**Isobutyric acid**

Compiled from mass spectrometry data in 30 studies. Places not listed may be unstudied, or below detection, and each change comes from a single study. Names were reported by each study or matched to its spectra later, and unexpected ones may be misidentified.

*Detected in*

• feces (Homo sapiens) — 5 studies
• blood plasma (Homo sapiens) — 3 studies
• blood serum (Homo sapiens) — 3 studies
• blood serum (Mus musculus) — 2 studies
• feces (Mus musculus) — 2 studies
• feces (microbial community with Homo sapiens) — 2 studies
• cecum (Gallus gallus) — 1 study
• stool (Homo sapiens) — 1 study
• esophageal mucosa (Homo sapiens) — 1 study
• IMR-90 cells (Homo sapiens) — 1 study
• stool (Mus musculus) — 1 study
• tumor-associated myeloid cells (Mus musculus) — 1 study
• bone marrow-derived macrophages (Mus musculus) — 1 study
• cecal contents (Mus musculus) — 1 study
• feces (Mus musculus with Limosilactobacillus reuteri) — 1 study
• liver (Mus musculus) — 1 study
• colon (Mus musculus) — 1 study
• feces (Rattus norvegicus) — 1 study
• urine (Rattus norvegicus) — 1 study

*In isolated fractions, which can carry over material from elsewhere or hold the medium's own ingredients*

• cultured cells, culture medium (Eggerthella lenta) — 1 study
• cultured cells, culture medium (Escherichia coli) — 1 study
• reactor water, culture medium (microbial community) — 1 study

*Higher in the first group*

• bone marrow-derived macrophages from C57BL/6J mice; ApoE knockout vs wild type, both untreated: 5.8-fold (n=4)
• culture supernatant of Eggerthella lenta grown in defined EDM1 medium; 1 mM acetate vs no added acetate, strain AB8n2, 47.5 h: 3.1-fold (n=3)
• culture supernatant of Eggerthella lenta grown in defined EDM1 medium; 1 mM acetate vs no added acetate, strain Valencia, 47.5 h: 3.4-fold (n=3)
• culture supernatant of Eggerthella lenta grown in defined EDM1 medium; 10 mM acetate vs no added acetate, strain Valencia, 47.5 h: 3.7-fold (n=3)
• human feces; new-onset rheumatoid arthritis vs healthy controls: 1.9-fold (n=16)

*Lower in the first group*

• bone marrow-derived macrophages from C57BL/6J mice; IL-4 (20 ng/ml, 16 h) vs untreated, in wild-type: 4-fold (n=4)
• colon tissue of TIGAR-floxed mice; intestinal epithelium-specific TIGAR knockout vs wild type, both with DSS: 2.3-fold (n=3)
• human feces; colorectal adenoma vs healthy controls: 1.5-fold (n=30)